hnrnpk Heterogeneous nuclear ribonucleoprotein K, Xenopus tropicalis [A0A8J1J845]

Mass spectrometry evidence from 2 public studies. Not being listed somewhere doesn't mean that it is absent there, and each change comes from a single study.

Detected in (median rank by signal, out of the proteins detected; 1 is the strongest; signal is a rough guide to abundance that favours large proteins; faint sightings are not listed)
• embryo	rank 360 of 1900 (1 study)
• toe tip with claw	rank 530 of 2100 (1 study)
• toe tip	rank 850 of 2300 (1 study)
• back skin	rank 1100 of 2100 (1 study)

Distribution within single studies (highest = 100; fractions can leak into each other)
• toe tip with claw 100, toe tip 39, back skin 23

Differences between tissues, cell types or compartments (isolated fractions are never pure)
• clawed inner toe tips vs back skin, in Xenopus tropicalis: 4.2-fold higher (n=3)